## LOC100193447 UDP-glucuronate decarboxylase, Zea mays [B4FF24]

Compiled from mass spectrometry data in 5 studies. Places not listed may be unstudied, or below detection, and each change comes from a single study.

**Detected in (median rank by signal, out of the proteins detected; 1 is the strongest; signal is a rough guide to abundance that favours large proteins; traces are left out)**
* root (Zea mays with Herbaspirillum seropedicae) [no. 69 of 1000 (1 study)]
* root [no. 340 of 3100 (2 studies, 52 to 620)]
* callus [no. 430 of 1400 (1 study)]
* leaf [no. 710 of 1500 (1 study)]

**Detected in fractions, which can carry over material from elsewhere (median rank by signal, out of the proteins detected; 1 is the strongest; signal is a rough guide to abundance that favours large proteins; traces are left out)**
* root, soluble fraction [no. 240 of 1100 (1 study)]

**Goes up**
* callus induced in culture from immature zygotic embryos of maize Tuxpeño VS-535 vs immature zygotic embryos of maize Tuxpeño VS-535 | callus induced from immature embryo (one month) vs immature embryo | 5.6x (n=3)
* callus induced in culture from mature zygotic embryos of maize Tuxpeño VS-535 vs mature zygotic embryos of maize Tuxpeño VS-535 | callus induced from mature embryo (one month) vs mature embryo | quantified only in Callus from mature (n=3)
* leaves of popcorn maize seedlings of the osmotic-sensitive inbred line 1877-3 | PEG osmotic stress vs control in sensitive line | 1.5x (n=3)

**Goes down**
* roots of greenhouse-grown maize plants inoculated with Andropogon virginicus soil rhizobiota | drought (40% field capacity) vs ambient moisture (80% field capacity), both with autoclaved inoculum | 1.6x (n=3)